# Large ribosomal subunit protein uL4 (rplD), Cupriavidus metallidurans [Q1LI38]

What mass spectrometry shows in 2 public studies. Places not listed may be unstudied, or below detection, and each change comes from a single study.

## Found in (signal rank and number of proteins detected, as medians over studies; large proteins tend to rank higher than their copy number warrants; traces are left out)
cultured cells — no. 230 of 1900 (2 studies, 78 to 380)

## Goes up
Cupriavidus metallidurans CH34 cells in mineral water | copper (5 days) vs untreated | 2.3x (n=3)
Cupriavidus metallidurans CH34 cells in mineral water | copper ions (3 days) vs untreated | 2.5x (n=3)
Cupriavidus metallidurans CH34 cells in mineral water | copper ions (4 days) vs untreated | 3.3x (n=3)